PROSER2 – Proline and serine-rich protein 2 in Homo sapiens (entries 1 to 144 of 288)

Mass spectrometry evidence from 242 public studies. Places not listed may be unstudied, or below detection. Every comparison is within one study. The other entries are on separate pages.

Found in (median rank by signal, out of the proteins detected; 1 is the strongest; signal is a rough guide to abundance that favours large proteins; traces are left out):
  SK-MEL-239 cells; rank 1100 of 4700 (1 study)
  platelets; rank 1000 of 3500 (5 studies, 530 to 2000)
  Panc 10.05 cells; rank 1400 of 5500 (1 study)
  blood platelets; rank 1200 of 3200 (3 studies, 860 to 1200)
  bronchial epithelial cells (Homo sapiens with Severe acute respiratory syndrome coronavirus 2); rank 1700 of 5400 (1 study)
  luminal progenitor cells; rank 1900 of 5800 (1 study)
  OKF6/TERT1 cells; rank 1600 of 4100 (1 study)
  low-grade serous ovarian carcinoma cell lines; rank 1900 of 5500 (1 study)
  A431 cells; rank 2300 of 8000 (2 studies, 1900 to 2700)
  MNT-1 cells; rank 1600 of 3600 (1 study)
  EGI-1 cells; rank 2100 of 5800 (1 study)
  bronchial epithelial cells (Homo sapiens with Severe acute respiratory syndrome-related coronavirus); rank 2000 of 5400 (1 study)
  A431/CCKBR cells; rank 1600 of 3500 (1 study)
  LM2 cells; rank 2400 of 7400 (1 study)
  soleus muscle; rank 2100 of 5800 (1 study)
  bronchial epithelial cells; rank 2200 of 5500 (1 study)
  N/TERT keratinocytes; rank 2100 of 4700 (1 study)
  MCF10A cells; rank 2600 of 7300 (4 studies, 2200 to 3900)
  kidney tubular epithelial cells; rank 2900 of 9200 (1 study)
  MFM223 and MDA-MB-231 cells; rank 2600 of 6900 (1 study)
  DLD-1 cells; rank 3000 of 8900 (3 studies, 2900 to 4300)
  Capan-2 cells; rank 1900 of 3700 (2 studies, 1400 to 2400)
  MD55A3 cells; rank 2800 of 7700 (1 study)
  OECM-1 cells; rank 2600 of 6700 (1 study)
  SKOV3-IP1 cells; rank 2600 of 6300 (1 study)
  HBEC3-KT cells; rank 2200 of 4600 (1 study)
  NCI-H292 cells; rank 2500 of 6000 (1 study)
  SW1990 cells; rank 2800 of 7000 (1 study)
  Flp-In T-REx 293 cells; rank 3200 of 8300 (1 study)
  HEL cells; rank 2600 of 5500 (1 study)
  PEO1 cells; rank 2800 of 6300 (1 study)
  SK-OV-3 cells; rank 2200 of 3900 (1 study)
  HGEK-16 gingival keratinocytes; rank 2000 of 3100 (1 study)
  renal proximal tubular epithelial cells (Homo sapiens with BK polyomavirus); rank 3100 of 7500 (1 study)
  SW480 cells; rank 3200 of 7700 (4 studies, 1800 to 3500)
  DU145 cells; rank 2900 of 6200 (2 studies, 1500 to 4200)
  NCI-H1975 cells; rank 3200 of 7900 (1 study)
  MDA-MB-231 cells; rank 2900 of 6400 (12 studies, middle half 2300 to 3500)
  HGEK-16 gingival keratinocytes (Homo sapiens with Aggregatibacter aphrophilus with Aggregatibacter actinomycetemcomitans); rank 2100 of 3300 (1 study)
  HT-1080 cells; rank 3400 of 8900 (1 study)
  HGEK-16 gingival keratinocytes (Homo sapiens with Aggregatibacter actinomycetemcomitans); rank 2100 of 3300 (1 study)
  renal proximal tubular epithelial cells; rank 3200 of 7500 (1 study)
  SUM159PT cells; rank 3100 of 6800 (2 studies, 2500 to 3800)
  HGEK-16 gingival keratinocytes (Homo sapiens with Aggregatibacter aphrophilus); rank 2200 of 3300 (1 study)
  tumor; rank 3000 of 6200 (1 study)
  Flp-In 293 cells; rank 3400 of 7700 (1 study)
  keratinocytes; rank 2500 of 4200 (1 study)
  peripheral blood mononuclear cells; rank 3200 of 6500 (2 studies, 3000 to 3400)
  A549-ACE2 cells (Homo sapiens with Severe acute respiratory syndrome coronavirus 2); rank 3200 of 6300 (1 study)
  HCT-15 cells; rank 3100 of 5900 (2 studies, 2700 to 3500)
  urothelial cells; rank 3500 of 7500 (1 study)
  HT-29 cells; rank 3700 of 8300 (4 studies, 2100 to 5400)
  CuFi-5 cells; rank 2500 of 3700 (1 study)
  urothelial cells (Homo sapiens with BK polyomavirus); rank 3700 of 7500 (1 study)
  A549-hACE2 cells; rank 3500 of 6700 (1 study)
  A549-hACE2 cells (Homo sapiens with Severe acute respiratory syndrome coronavirus 2); rank 3500 of 6700 (1 study)
  SET-2 cells; rank 3400 of 5900 (1 study)
  cultured breast cell line; rank 3700 of 6900 (1 study)
  A549-ACE2 cells; rank 3500 of 6300 (1 study)
  HEK293 Flp-In cells; rank 4100 of 8400 (1 study)
  OVCAR-8 cells; rank 3600 of 6300 (2 studies, 3100 to 4100)
  A549 cells (Homo sapiens with Influenza A virus); rank 4300 of 8800 (2 studies, 2900 to 5800)
  MCF-7 cells; rank 3900 of 7000 (8 studies, middle half 3000 to 5100)
  Huh7 cells (Homo sapiens with SARS coronavirus); rank 3700 of 6500 (1 study)
  NALM-6 cells; rank 4200 of 8100 (1 study)
  OCI-AML2 cells; rank 3400 of 5200 (2 studies, 3100 to 3700)
  induced hepatocytes; rank 3600 of 5900 (1 study)
  NCI-H1568 cells; rank 4000 of 7200 (1 study)
  HCT116 cells; rank 3900 of 6700 (14 studies, middle half 3700 to 4300)
  BT-20 cells; rank 4300 of 8100 (1 study)
  A549 cells (Homo sapiens with Simian adenovirus Y25 with Severe acute respiratory syndrome coronavirus 2); rank 3800 of 6400 (1 study)
  T24 cells; rank 4200 of 7700 (2 studies, 2900 to 5500)
  Huh7 cells (Homo sapiens with MERS coronavirus); rank 4000 of 6900 (1 study)
  KM12SM cells; rank 3900 of 6700 (1 study)
  HEK293T cells; rank 4100 of 7500 (10 studies, middle half 3900 to 4900)
  HPAF-II cells; rank 3400 of 4900 (1 study)
  Caco-2 cells (Homo sapiens with Severe acute respiratory syndrome coronavirus 2); rank 4100 of 7400 (1 study)
  Caco-2 cells; rank 4000 of 6800 (3 studies, 2500 to 4100)
  hepatocytes; rank 3500 of 5200 (1 study)
  SEM cells; rank 4400 of 8100 (1 study)
  Huh7 cells (Homo sapiens with Severe acute respiratory syndrome coronavirus 2); rank 3800 of 5900 (2 studies, 2400 to 5200)
  A549 cells; rank 4200 of 7300 (11 studies, middle half 3700 to 4500)
  prostate cancer organoids; rank 4200 of 7100 (1 study)
  PC-3 cells; rank 4400 of 7700 (2 studies, 3300 to 5400)
  iPSC-derived retinal pigment epithelium; rank 4300 of 7600 (1 study)
  HaCaT cells (Homo sapiens with Human alphaherpesvirus 1); rank 4100 of 6600 (1 study)
  K562 cells; rank 4300 of 7400 (8 studies, middle half 4200 to 4600)
  U2OS cells; rank 4400 of 7600 (7 studies, 3900 to 5600)
  HEK293 cells; rank 4300 of 7200 (12 studies, middle half 4000 to 5200)
  HPAC cells; rank 4000 of 6100 (1 study)
  KBM-7 cells; rank 4400 of 7500 (1 study)
  cancer cell lines; rank 4200 of 6600 (1 study)
  Hs 578T cells; rank 3800 of 5500 (1 study)
  MCF7 and T47D cells; rank 4400 of 7400 (1 study)
  UT-7 cells; rank 4000 of 5900 (1 study)
  A-498 cells; rank 4500 of 7400 (1 study)
  HAP1 cells; rank 4500 of 7600 (5 studies, 3100 to 6000)
  AsPC-1 cells; rank 4300 of 6700 (1 study)
  VL-17A cells; rank 4200 of 6100 (1 study)
  A375 cells; rank 4800 of 7900 (2 studies, 3400 to 6300)
  LPS141 cells; rank 4900 of 8200 (1 study)
  prostate cancer cells; rank 5400 of 9600 (1 study)
  HaCaT cells; rank 5100 of 8400 (3 studies, 3800 to 5100)
  RKO cells; rank 4600 of 7000 (1 study)
  colon organoids; rank 4600 of 6800 (1 study)
  cholangiocytes; rank 4800 of 7500 (1 study)
  Huh7 cells; rank 4900 of 7600 (7 studies, 2900 to 6100)
  MDA-MB-468 cells; rank 5300 of 8800 (2 studies, 4400 to 6200)
  NCI-H2030 cells; rank 5000 of 7900 (1 study)
  SK-MEL-147 cells; rank 5100 of 8000 (1 study)
  PSN1 cells; rank 5400 of 8900 (1 study)
  293T cells (Homo sapiens with Severe acute respiratory syndrome coronavirus 2); rank 5000 of 7600 (1 study)
  293T cells; rank 5000 of 7600 (1 study)
  SK-MEL-2 cells; rank 5200 of 8000 (1 study)
  HepG2 cells; rank 5200 of 8200 (7 studies, 2300 to 6700)
  Calu-3 cells; rank 5000 of 7400 (2 studies)
  Calu-3 cells (Homo sapiens with Severe acute respiratory syndrome coronavirus 2); rank 5000 of 7400 (3 studies, 4000 to 5300)
  embryonic stem cells; rank 5600 of 8900 (1 study)
  lung endothelial cells; rank 5500 of 8500 (1 study)
  induced pluripotent stem cells; rank 5300 of 7800 (5 studies, 4200 to 6400)
  aortic endothelial cells; rank 5600 of 8600 (1 study)
  kidney endothelial cells; rank 5600 of 8500 (1 study)
  T-REx-293 cells; rank 5800 of 8900 (1 study)
  embryoid bodies; rank 6100 of 9500 (1 study)
  trophectoderm-like cells; rank 5900 of 8600 (1 study)
  brain endothelial cells; rank 5900 of 8500 (1 study)
  MIA PaCa-2 cells; rank 5900 of 8600 (1 study)
  ovarian tumor; rank 6100 of 8900 (1 study)
  LS180 cells; rank 7300 of 11000 (1 study)

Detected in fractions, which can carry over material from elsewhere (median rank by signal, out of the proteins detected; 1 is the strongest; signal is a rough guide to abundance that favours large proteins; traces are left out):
  LS1034 cells, culture medium; rank 640 of 5700 (1 study)
  BLaER1 cells, chromatin; rank 1100 of 4800 (1 study)

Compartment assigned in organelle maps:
  plasma membrane; U2OS cells, HEK293 cells, THP-1 cells, A549 cells

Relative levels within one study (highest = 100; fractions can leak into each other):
  kidney cancer cell lines 100, urinary tract cancer cells 94, biliary tract cancer cell lines 92, liver cancer cell lines 92, down to central nervous system cancer cell lines 23
  HCC1937 cells 100, HCC1954 cells 98, HCC70 cells 56, MCF7 cells 51, down to BT-549 cells 35
  BT-20 cells 100, SUM149PT cells 74, HCC38 cells 58, HCC1143 cells 58, down to MDA-MB-157 cells 23
  HCC1937 cells 100, MDA-MB-231 cells 89, MDA-MB-468 cells 49, SUM185PE cells 44, down to MDA-MB-453 cells 16
  HT-29 cells 100, induced pluripotent stem cells 64, RKO cells 46
  NALM-6 cells 100, NALM-16 cells 79, ALL-PO cells 78, MHH-CALL-4 cells 69, down to MN-60 cells 12
  CAL-33 cells 100, HEK293T cells 80, SK-N-AS cells 22, Jurkat cells 6
  HCT116 cells 100, U2OS cells 88, HEK293T cells 76, RPE1 cells 10
  HuH-6 cells 100, SNU-182 cells 95, PLC/PRF/5 cells 86, PH5CH hepatocytes 79, down to SNU-387 cells 4
  A431 cells 100, MCF7 cells 58, NCI-H1975 cells 41, K562 cells 19, down to SK-MEL-147 cells 13
  Panc 10.05 cells 100, SW1990 cells 34, HPAC cells 14, AsPC-1 cells 12, down to PANC-1 cells 1
  Huh-6 cells 100, SNU-182 cells 95, PLC/PRF/5 cells 86, PH5CM-LTb1 cells 85, down to SNU-387 cells 4